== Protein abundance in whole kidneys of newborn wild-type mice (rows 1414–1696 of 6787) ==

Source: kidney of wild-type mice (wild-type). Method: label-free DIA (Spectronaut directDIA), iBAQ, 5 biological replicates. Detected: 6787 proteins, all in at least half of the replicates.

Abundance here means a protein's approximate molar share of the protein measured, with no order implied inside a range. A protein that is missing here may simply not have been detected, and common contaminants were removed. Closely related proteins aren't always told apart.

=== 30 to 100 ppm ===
* Abcd3 [P55096]
* Ace [P09470]
* Acmsd [Q8R519]
* Acot13 [Q9CQR4]
* Acot2 [Q9QYR9]
* Acox1 [Q9R0H0]
* Acsf2 [Q8VCW8]
* Acss1 [Q99NB1]
* Actr1a [P61164]
* Adnp [Q9Z103]
* Ado [Q6PDY2]
* Agk [Q9ESW4]
* Aimp2 [Q8R010]
* Ak4 [Q9WUR9]
* Akr1c19 [G3X9Y6]
* Aldh18a1 [Q9Z110]
* Amt [Q8CFA2]
* Ap3b1 [Q9Z1T1]
* Apcs [P12246]
* Apoh [Q01339]
* Appl1 [Q8K3H0]
* Arglu1 [Q3UL36]
* Armc1 [Q9D7A8]
* Armc10 [Q9D0L7]
* As3mt [Q91WU5]
* Asb9 [Q91ZT8]
* Asf1a [Q9CQE6]
* Atp2b1 [G5E829]
* Atp6v0a4 [Q920R6]
* Atxn10 [P28658]
* Atxn2l [Q7TQH0]
* Bak1 [O08734]
* Bcas2 [Q9D287]
* Bckdha [Q3U3J1]
* Bcl7b [Q921K9]
* Bid [P70444]
* Blmh [Q8R016]
* Bnip1 [Q6QD59]
* Bop1 [P97452]
* Bud23 [Q9CY21]
* Bysl [O54825]
* Ca4 [Q64444]
* Carhsp1 [Q9CR86]
* Cav1 [P49817]
* Ccdc90b [Q8C3X2]
* Cdk2 [P97377]
* Cdkn1c [P49919]
* Cks1b [P61025]
* Clybl [Q8R4N0]
* Colgalt1 [Q8K297]
* Commd1 [Q8K4M5]
* Commd3 [Q63829]
* Coq4 [Q8BGB8]
* Coro1c [Q9WUM4]
* Cox15 [Q8BJ03]
* Cpox [P36552]
* Crkl [P47941]
* Crtap [Q9CYD3]
* Cstf3 [Q99LI7]
* Ctps1 [P70698]
* Ctsc [P97821]
* Cubn [Q9JLB4]
* Cul1 [Q9WTX6]
* Cyfip1 [Q7TMB8]
* Dach1 [Q9QYB2]
* Dag1 [Q62165]
* Dbn1 [Q9QXS6]
* Ddx18 [Q8K363]
* Ddx42 [Q810A7]
* Ddx50 [Q99MJ9]
* Dguok [Q9QX60]
* Dis3 [Q9CSH3]
* Dnajc5 [P60904]
* Dnm2 [G3X9G4]
* Dnmt1 [P13864]
* Dpep1 [P31428]
* Ebna1bp2 [Q9D903]
* Echdc2 [Q3TLP5]
* Ehd2 [Q8BH64]
* Ehd4 [Q9EQP2]
* Eif1ax [Q8BMJ3]
* Eif5 [P59325]
* Elp2 [Q91WG4]
* Emc7 [Q9EP72]
* Epm2aip1 [Q8VEH5]
* Esyt1 [Q3U7R1]
* Fahd1 [Q8R0F8]
* Fam107b [Q3TGF2]
* FAM120A [Q6A0A9]
* Fbln1 [Q08879]
* Fkbp10 [Q61576]
* Folr1 [P35846]
* Fra10ac1 [Q8BP78]
* Fundc2 [Q9D6K8]
* Gaa [P70699]
* Gabarapl1 [Q8R3R8]
* Gamt [O35969]
* Gclm [O09172]
* Gfpt1 [P47856]
* Gga1 [A0A2R8VI72]
* Gk [Q64516]
* Glg1 [Q61543]
* Glyat [Q91XE0]
* Gm49804 [A0A3B2W864]
* Gna13 [P27601]
* Golph3 [Q9CRA5]
* Gpc4 [P51655]
* Gphn [A0JNY3]
* Grsf1 [Q8C5Q4]
* Gspt2 [Q149F3]
* Gsta3 [P30115]
* Gtf2b [P62915]
* Gtpbp1 [O08582]
* Hikeshi [Q9DD02]
* Hmgcl [P38060]
* Hmgcs2 [P54869]
* Hnf1b [P27889]
* Hp [Q61646]
* Hsd17b12 [O70503]
* Htatsf1 [Q8BGC0]
* Icam2 [P35330]
* Ide [Q8CGB9]
* Ifitm3 [Q9CQW9]
* Igf2bp1 [O88477]
* Igfbp7 [E9Q5D9]
* Irf3 [P70671]
* Itih4 [A6X935]
* Itpa [Q9D892]
* Klc1 [A0A5F8MPZ2]
* Kpna2 [P52293]
* Lama5 [Q61001]
* Lamtor1 [Q9CQ22]
* Lamtor3 [O88653]
* Lsm2 [O35900]
* Lta4h [P24527]
* Luc7l2 [Q7TNC4]
* Lyrm4 [Q8K215]
* Man2a1 [P27046]
* Map2k6 [P70236]
* Mapk14 [P47811]
* Mcat [Q8R3F5]
* Mdp1 [Q9D967]
* Mindy1 [Q76LS9]
* Mlf2 [Q99KX1]
* Morf4l1 [A0A087WQB0]
* Morf4l2 [Q9R0Q4]
* Mri1 [Q9CQT1]
* Mrpl17 [Q9D8P4]
* Mrpl4 [Q9DCU6]
* Mrpl44 [Q9CY73]
* Mrps30 [Q9D0G0]
* Mrps5 [Q99N87]
* Msh2 [P43247]
* Msra [Q9D6Y7]
* Mtarc2 [Q922Q1]
* Mxra7 [Q9CZH7]
* Myef2 [Q8C854]
* Naa50 [Q6PGB6]
* Ncstn [P57716]
* Ndrg3 [Q9QYF9]
* Nelfe [P19426]
* Nherf2 [A0A0R4IZX2]
* Nipsnap3b [Q9CQE1]
* Nomo1 [Q6GQT9]
* Nop2 [E9QN31]
* Npm3 [Q9CPP0]
* Nrbp1 [Q99J45]
* Nudt16l1 [Q8VHN8]
* Nudt2 [P56380]
* Nudt4 [Q8R2U6]
* Nup35 [Q8R4R6]
* Nup93 [Q8BJ71]
* Nxn [P97346]
* Ogfr [Q99PG2]
* Paip2 [Q9D6V8]
* Pcbd2 [A0A0R4J1R7]
* Pdlim4 [P70271]
* Pds5b [Q4VA53]
* Pdxdc1 [Q99K01]
* Pelp1 [Q9DBD5]
* Phax [Q9JJT9]
* Pigs [Q6PD26]
* Pih1d1 [Q9CQJ2]
* Pitrm1 [Q8K411]
* Pld3 [O35405]
* Plod3 [Q9R0E1]
* Pmm2 [Q9Z2M7]
* Poglut3 [G5E897]
* Polr2l [P62876]
* Ppa2 [Q91VM9]
* Ppat [Q8CIH9]
* Ppfibp1 [Q8C8U0]
* Ppp2r2a [Q6P1F6]
* Praf2 [Q9JIG8]
* Preb [Q9WUQ2]
* Prkacb [P68181]
* Prpf3 [Q922U1]
* Prpf6 [Q91YR7]
* Prune1 [Q8BIW1]
* Psmb8 [P28063]
* Psme3 [P61290]
* Pspc1 [Q8R326]
* Ptbp3 [Q8BHD7]
* Ptgds [O09114]
* Ptges2 [Q8BWM0]
* Ptgr3 [Q8BGC4]
* Ptpn11 [P35235]
* Pycard [Q9EPB4]
* Q3U6N9 UPF0488 protein C8orf33 homolog
* Qsox1 [Q8BND5]
* Rab10 [P61027]
* Rab2a [P53994]
* Rab3ip [A0A1W2P7K6]
* Rabif [Q91X96]
* Rae1 [Q8C570]
* Rb1 [P13405]
* Rbm10 [Q99KG3]
* Rbm12 [Q8R4X3]
* Rfc3 [Q8R323]
* Rpa1 [Q8VEE4]
* Rpa3 [Q9CQ71]
* Rrp9 [Q91WM3]
* Sart3 [Q9JLI8]
* Scin [Q60604]
* Sdf4 [Q61112]
* Sdhaf4 [Q8BTE0]
* Sec24d [Q6NXL1]
* Sec62 [Q8BU14]
* Serpina1d [Q00897]
* Serpinf2 [Q61247]
* Sgpl1 [Q8R0X7]
* Skic8 [Q9ERF3]
* Slc22a6 [Q8VC69]
* Slc5a8 [Q8BYF6]
* Slirp [Q9D8T7]
* Smarcc2 [Q3UID0]
* Smc2 [Q8CG48]
* Smu1 [Q3UKJ7]
* Snap29 [Q9ERB0]
* Snrnp27 [Q8K194]
* Snrpb2 [Q9CQI7]
* Snx4 [Q91YJ2]
* Snx5 [Q9D8U8]
* Snx6 [Q6P8X1]
* Srp9 [P49962]
* Srrm2 [Q8BTI8]
* Srsf11 [E9Q6E5]
* Ssbp1 [Q8R2K3]
* Stt3a [P46978]
* Stx12 [Q9ER00]
* Stx16 [Q8BVI5]
* Stxbp2 [Q64324]
* Sult1c2 [Q9D939]
* Syap1 [Q9D5V6]
* Tars1 [Q9D0R2]
* Tbcb [Q9D1E6]
* Tcn2 [O88968]
* Timm44 [O35857]
* Tjp2 [A0A3B2WCN9]
* Tm9sf4 [Q8BH24]
* Tmx2 [Q9D710]
* Tns1 [A0A087WQS0]
* Tom1l2 [Q5SRX1]
* Tpp2 [Q64514]
* Trappc6b [Q9D289]
* Trnt1 [Q8K1J6]
* Ubl4a [P21126]
* Uchl3 [Q9JKB1]
* Uchl5 [Q9WUP7]
* Uck1 [P52623]
* Ufl1 [Q8CCJ3]
* Ufm1 [P61961]
* Ugt2b5 [Q8K169]
* Uhrf1 [Q8VDF2]
* Uso1 [Q9Z1Z0]
* Vps25 [Q9CQ80]
* Vps26b [Q8C0E2]
* Vwa5a [Q99KC8]
* Wasl [Q91YD9]
* Wbp2 [P97765]
* Xpnpep1 [Q3UE92]
* Zc3h14 [Q8BJ05]
* Znf593 [Q9DB42]